## Negative-mode lipid profile of cultured mouse OT-I CD8+ T cells in standard RPMI

OT-I CD8+ T cells from mice were activated with their ovalbumin peptide and IL-2 and then expanded in plain RPMI with IL-2, as controls for a study of metabolites from tumour interstitial fluid. Lipids extracted from cell pellets were analysed by reversed-phase LC-MS/MS in negative ion mode. This mode favours anionic lipids such as phosphatidylinositol (PI), phosphatidylserine (PS), gangliosides and ethanolamine lipids.

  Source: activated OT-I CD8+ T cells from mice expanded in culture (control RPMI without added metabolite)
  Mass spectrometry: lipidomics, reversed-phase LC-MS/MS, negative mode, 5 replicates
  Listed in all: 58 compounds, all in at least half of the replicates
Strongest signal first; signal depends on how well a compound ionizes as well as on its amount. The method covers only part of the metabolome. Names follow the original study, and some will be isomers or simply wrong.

  PI 18:0_20:4
  PI 18:1_20:2
  PE O-16:1_22:6
  PI 18:1_18:1
  PS 18:0_22:5
  PE O-16:1_22:5
  PE O-16:1_20:4
  PI 18:1_20:4
  PE O-18:1_22:6
  PI 18:0_18:1
  PE O-18:1_20:4
  PI 16:0_18:1
  PS 18:0_20:3
  PE O-18:1_22:5
  PI 18:0_22:5
  PI 20:4_16:0
  PI 18:0_20:3
  PE O-18:1_18:1
  PI 18:1_20:3
  PI 18:0_20:5
  PI O-18:0_20:4
  PE O-16:1_20:5
  PI 18:0_22:6
  PE O-18:1_20:5
  PI 17:0_18:1
  BMP 18:1_18:1
  PI 18:1_18:2
  PE O-16:1_22:4
  PE 18:0_20:3
  BMP 18:0_18:1
  PI 18:0_18:2
  PI 18:1_22:5
  PI 16:1_18:1
  PE O-18:1_20:1
  PI 18:1_22:6
  PI 17:0_20:4
  LPI 18:0
  PI 16:0_20:3
  PI 18:1_20:5
  PE O-18:1_22:4
  PE O-18:1_18:2
  PE O-16:1_18:2
  PE 18:1_22:5
  GM1 d42:1
  PE 17:0_18:1
  PI 18:0_18:0
  PI 16:0_22:6
  PI 16:0_16:1
  GM1 d42:2
  PE 16:0_18:0
  PE 18:0_22:4
  GM1 d34:1
  PE O-16:1_16:1
  PE 18:1_20:1
  PS 18:0_18:2
  GM1 d40:1
  BMP 18:0_20:4
  PE 34:3

PI 18:0_20:4, the usual arachidonoyl-containing phosphatidylinositol of mammalian cells, heads the list, followed by many other PI species. Ether-linked PEs with 20:4, 22:5 or 22:6 chains are prominent, as expected for plasmalogen-rich immune cells. Bis(monoacylglycero)phosphate, a late-endosome and lysosome lipid, and GM1 gangliosides are also detected.